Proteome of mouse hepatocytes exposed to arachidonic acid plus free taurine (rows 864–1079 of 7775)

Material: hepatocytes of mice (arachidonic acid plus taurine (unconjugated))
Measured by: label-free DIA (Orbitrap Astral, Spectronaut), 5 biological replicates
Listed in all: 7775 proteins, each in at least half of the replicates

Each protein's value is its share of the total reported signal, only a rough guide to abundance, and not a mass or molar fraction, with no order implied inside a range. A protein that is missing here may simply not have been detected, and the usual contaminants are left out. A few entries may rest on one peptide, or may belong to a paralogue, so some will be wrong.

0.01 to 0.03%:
A1cf (APOBEC1 complementation factor); Abcb7 (Iron-sulfur clusters transporter ABCB7, mitochondrial); Abcc6 (ATP-binding cassette sub-family C member 6); Abcd2 (ATP-binding cassette sub-family D member 2); Abhd11 (sn-1-specific diacylglycerol lipase ABHD11); Acly (ATP-citrate synthase); Acnat1 (Acyl-coenzyme A amino acid N-acyltransferase 1); Aco1 (Cytoplasmic aconitate hydratase); Acot4 (Peroxisomal succinyl-coenzyme A thioesterase); Acp6 (Lysophosphatidic acid phosphatase type 6); Acss2 (Acetyl-coenzyme A synthetase, cytoplasmic); Actr2 (Actin-related protein 2); Afg3l2 (Mitochondrial inner membrane m-AAA protease component AFG3L2); Agpat2 (1-acyl-sn-glycerol-3-phosphate acyltransferase beta); Agpat3 (1-acyl-sn-glycerol-3-phosphate acyltransferase gamma); Akr1e2 (1,5-anhydro-D-fructose reductase); Aldh1a7 (Aldehyde dehydrogenase, cytosolic 1).
Alyref (THO complex subunit 4); Anpep (Aminopeptidase N); Ap1b1 (AP-1 complex subunit beta-1); Ap2a1 (AP-2 complex subunit alpha-1); Ap2a2 (AP-2 complex subunit alpha-2); Ap2b1 (AP-2 complex subunit beta); Apmap (Adipocyte plasma membrane-associated protein); Apoo (MICOS complex subunit Mic26); Aqp1 (Aquaporin-1); Arf4 (ADP-ribosylation factor 4); Arf6 (ADP-ribosylation factor 6); Arl1 (ADP-ribosylation factor-like protein 1); Arpc5 (Actin-related protein 2/3 complex subunit 5); Asph (Aspartyl/asparaginyl beta-hydroxylase); Atp1b3 (Sodium/potassium-transporting ATPase subunit beta-3); B2m (Beta-2-microglobulin); Bcar1 (Breast cancer anti-estrogen resistance protein 1).
Blvrb (Flavin reductase (NADPH)); Cald1 (Caldesmon 1); Capzb (F-actin-capping protein subunit beta); Cbs (Cystathionine beta-synthase); Ccdc47 (PAT complex subunit CCDC47); Cct4 (T-complex protein 1 subunit delta); Cdc42 (Cell division control protein 42 homolog); Ces2c (Acylcarnitine hydrolase); Cisd2 (CDGSH iron-sulfur domain-containing protein 2); Clpx (ATP-dependent clpX-like chaperone, mitochondrial); Clta (Clathrin light chain A); Cmbl (Carboxymethylenebutenolidase homolog); Coq3 (Ubiquinone biosynthesis O-methyltransferase, mitochondrial); Coq6 (Ubiquinone biosynthesis monooxygenase COQ6, mitochondrial); Coq7 (NADPH-dependent 3-demethoxyubiquinone 3-hydroxylase, mitochondrial); Cpq (Carboxypeptidase Q); Csad (Cysteine sulfinic acid decarboxylase).
Ctsh (Pro-cathepsin H); Ctsz (Cathepsin Z); Cttn (Src substrate cortactin); Cyp2a4 (Cytochrome P450 2A4); Cyp2c55 (Cytochrome P450 2C55); Cyp2c67 (Cytochrome P450, family 2, subfamily c, polypeptide 67); Cyp2j5 (Cytochrome P450 2J5); Derl1 (Derlin-1); Dhrs7 (Dehydrogenase/reductase SDR family member 7); Dnaja1 (DnaJ homolog subfamily A member 1); Dnaja2 (DnaJ homolog subfamily A member 2); Echdc1 (Ethylmalonyl-CoA decarboxylase); Eef1d (Elongation factor 1-delta); Eif4a3 (Eukaryotic initiation factor 4A-III); Elavl1 (ELAV-like protein 1); Elovl2 (Very long chain fatty acid elongase 2); Elovl5 (Very long chain fatty acid elongase 5).
Emc1 (ER membrane protein complex subunit 1); Emc3 (ER membrane protein complex subunit 3); Emc7 (Endoplasmic reticulum membrane protein complex subunit 7); Enpep (Glutamyl aminopeptidase); Erg28 (Ergosterol biosynthetic protein 28 homolog); Ero1a (ERO1-like protein alpha); Fabp5 (Fatty acid-binding protein 5); Fau (Ubiquitin-like FUBI-ribosomal protein eS30 fusion protein); Fth1 (Ferritin heavy chain); G3bp1 (Ras GTPase-activating protein-binding protein 1); Gar1 (H/ACA ribonucleoprotein complex subunit 1); Gfer (FAD-linked sulfhydryl oxidase ALR); Gfm1 (Elongation factor G, mitochondrial); Ggcx (Vitamin K-dependent gamma-carboxylase); Glod4 (Glyoxalase domain-containing protein 4); Gm17949 (Predicted gene, 17949); Gm2a (Ganglioside GM2 activator).
Gng12 (Guanine nucleotide-binding protein G(I)/G(S)/G(O) subunit gamma-12); Gpt (Alanine aminotransferase 1); Gpx4 (Phospholipid hydroperoxide glutathione peroxidase GPX4); Gsr (Glutathione reductase, mitochondrial); Gsto1 (Glutathione S-transferase omega-1); Gstt3 (Glutathione S-transferase theta-3); Gys2 (Glycogen [starch] synthase, liver); Hgd (Homogentisate 1,2-dioxygenase); Hint1 (Adenosine 5'-monophosphoramidase HINT1); Hmgb1 (High mobility group protein B1); Hnrnpf (Heterogeneous nuclear ribonucleoprotein F); Hnrnpul2 (Heterogeneous nuclear ribonucleoprotein U-like protein 2); Hpx (Hemopexin); Hsp90aa1 (Heat shock protein HSP 90-alpha); Igtp (Immunity-related GTPase family M protein 3); Krtcap2 (Dolichyl-diphosphooligosaccharide--protein glycosyltransferase subunit KCP2); Lyplal1 (Lysophospholipase-like protein 1).
Lyrm4 (LYR motif-containing protein 4); Magt1 (Dolichyl-diphosphooligosaccharide--protein glycosyltransferase subunit MAGT1); Maoa (Amine oxidase [flavin-containing] A); Matr3 (Matrin-3); Mavs (Mitochondrial antiviral-signaling protein); Mesd (LRP chaperone MESD); Mgst3 (Glutathione S-transferase 3, mitochondrial); Mmab (Corrinoid adenosyltransferase MMAB); Mocs1 (Molybdenum cofactor biosynthesis protein 1); Mpdu1 (Mannose-P-dolichol utilization defect 1 protein); Mrps34 (Small ribosomal subunit protein mS34); Msn (Moesin); Mtatp8 (ATP synthase F(0) complex subunit 8); Mtch1 (Mitochondrial carrier homolog 1); Mtdh (Protein LYRIC); Mtfp1 (Mitochondrial fission process protein 1); Mtx2 (Metaxin-2).
Mybbp1a (Myb-binding protein 1A); Myo1b (Unconventional myosin-Ib); Nags (N-acetylglutamate synthase, mitochondrial); Naxd (ATP-dependent (S)-NAD(P)H-hydrate dehydratase); Ncln (BOS complex subunit NCLN); Ndufaf2 (NADH dehydrogenase [ubiquinone] 1 alpha subcomplex assembly factor 2); Nfs1 (Cysteine desulfurase); Nfu1 (NFU1 iron-sulfur cluster scaffold homolog, mitochondrial); Nlrx1 (NLR family member X1); Nop56 (Nucleolar protein 56); Nudt12 (NAD-capped RNA hydrolase NUDT12); Nup85 (Nuclear pore complex protein Nup85); Ociad1 (OCIA domain-containing protein 1); Opa1 (Dynamin-like GTPase OPA1, mitochondrial); Papss2 (Bifunctional 3'-phosphoadenosine 5'-phosphosulfate synthase 2); Pcbd1 (Pterin-4-alpha-carbinolamine dehydratase); Pcbd2 (Pterin-4-alpha-carbinolamine dehydratase 2).
Pex14 (Peroxisomal membrane protein PEX14); Pgam1 (Phosphoglycerate mutase 1); Pgm1 (Phosphoglucomutase-1); Pitrm1 (Presequence protease, mitochondrial); Plec (Plectin); Plin2 (Perilipin-2); Plpbp (Pyridoxal phosphate homeostasis protein); Pls3 (Plastin-3); Pmpca (Mitochondrial-processing peptidase subunit alpha); Pnpt1 (Polyribonucleotide nucleotidyltransferase 1, mitochondrial); Preb (Guanine nucleotide-exchange factor SEC12); Prpf19 (Pre-mRNA-processing factor 19); Psma1 (Proteasome subunit alpha type-1); Ptges3 (Prostaglandin E synthase 3); Ptrh2 (Peptidyl-tRNA hydrolase 2, mitochondrial); Pzp (Pregnancy zone protein); Q91V76 (Ester hydrolase C11orf54 homolog).
Rab18 (Ras-related protein Rab-18); Rab2a (Ras-related protein Rab-2A); Rab6a (Ras-related protein Rab-6A); Rdh16 (Retinol dehydrogenase 16); Rer1 (Protein RER1); Rhot1 (Mitochondrial Rho GTPase 1); Rpl10 (Large ribosomal subunit protein uL16); Rps21 (Small ribosomal subunit protein eS21); Rsad2 (S-adenosylmethionine-dependent nucleotide dehydratase RSAD2); Sacm1l (Phosphatidylinositol-3-phosphatase SAC1); Sdc4 (Syndecan-4); Sds (L-serine dehydratase/L-threonine deaminase); Sec14l2 (SEC14-like protein 2); Sec22b (Vesicle-trafficking protein SEC22b); Sephs2 (Selenide, water dikinase 2); Slc26a1 (Sulfate anion transporter 1); Slc29a1 (Equilibrative nucleoside transporter 1).
Slc67a1 (Solute carrier family 22 member 18); Slc6a12 (Sodium- and chloride-dependent betaine transporter); Snrpd2 (Small nuclear ribonucleoprotein Sm D2); Snrpe (Small nuclear ribonucleoprotein E); Sntb1 (Beta-1-syntrophin); Soat2 (Sterol O-acyltransferase 2); Spcs3 (Signal peptidase complex subunit 3); Spryd4 (SPRY domain-containing protein 4); Sptbn2 (Spectrin beta chain); Srprb (Signal recognition particle receptor subunit beta); Srsf2 (Serine/arginine-rich splicing factor 2); Srsf4 (Serine/arginine-rich splicing factor 4); Ssr3 (Translocon-associated protein subunit gamma); Stard10 (START domain-containing protein 10); Stat3 (Signal transducer and activator of transcription 3); Stbd1 (Starch-binding domain-containing protein 1); Sult1d1 (Sulfotransferase 1 family member D1).
Synj2bp (Synaptojanin-2-binding protein); Tapbp (Tapasin); Timm17b (Mitochondrial import inner membrane translocase subunit Tim17-B); Timm50 (Mitochondrial import inner membrane translocase subunit TIM50); Timm9 (Mitochondrial import inner membrane translocase subunit Tim9); Tm9sf3 (Transmembrane 9 superfamily member 3); Tmbim6 (Bax inhibitor 1); Tmem11 (Transmembrane protein 11, mitochondrial); Tmem126a (Transmembrane protein 126A); Tmem135 (Transmembrane protein 135); Tmem254 (Transmembrane protein 254); Tmem33 (Transmembrane protein 33); Tmpo (Lamina-associated polypeptide 2, isoforms alpha/zeta); Tomm20 (Mitochondrial import receptor subunit TOM20 homolog); Tomm40 (Mitochondrial import receptor subunit TOM40 homolog); Tor1aip1 (Torsin-1A-interacting protein 1); Tra2b (Transformer-2 protein homolog beta).
Ttc36 (Tetratricopeptide repeat protein 36); Ttr (Transthyretin); Tubb2a (Tubulin beta-2A chain); Txn2 (Thioredoxin, mitochondrial); Txndc12 (Thioredoxin domain-containing protein 12); Ubxn8 (UBX domain-containing protein 8); Uggt1 (UDP-glucose:glycoprotein glucosyltransferase 1); Vcl (Vinculin); Ybx1 (Y-box-binding protein 1); Ywhae (14-3-3 protein epsilon); Ywhaz (14-3-3 protein zeta/delta); Zmpste24 (CAAX prenyl protease 1 homolog).